Cationic metabolites in human MOLM-13 leukemia cells after 48 h of dTAG-13-induced SETD1A degradation

MOLM-13 is a human acute myeloid leukemia line. In these cells SETD1A, a histone H3K4 methyltransferase needed for AML cell survival, is fused to an FKBP12(F36V) degron tag. The study found that SETD1A keeps genes such as heme biosynthesis and DNA repair genes transcribed through a non-enzymatic role in releasing paused RNA polymerase II. Adding dTAG-13 makes the tagged protein be rapidly degraded by the proteasome. Cells were treated with dTAG-13 or with the DMSO vehicle for 48 h, and their polar cationic metabolites were measured by capillary electrophoresis time-of-flight mass spectrometry.

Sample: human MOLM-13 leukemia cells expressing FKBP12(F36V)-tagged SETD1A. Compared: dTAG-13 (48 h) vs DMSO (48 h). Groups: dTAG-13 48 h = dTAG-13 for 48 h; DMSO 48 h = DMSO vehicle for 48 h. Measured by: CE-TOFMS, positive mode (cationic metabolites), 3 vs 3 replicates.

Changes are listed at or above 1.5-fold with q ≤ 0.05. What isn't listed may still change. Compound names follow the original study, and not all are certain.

Of 55 compounds tested, 2 were higher and none lower in “dTAG-13 48 h” than in “DMSO 48 h”.

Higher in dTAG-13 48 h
Glutamine: 8.2×, q=0.0001; Lysine: 2.3×, q=0.01.

Glutamine builds up strongly and lysine more modestly once SETD1A is lost. A smaller rise in glutamine is already seen after 24 h of degradation. SETD1A supports mitochondrial respiration and the expression of heme biosynthesis genes, so a change in glutamine use is a plausible link.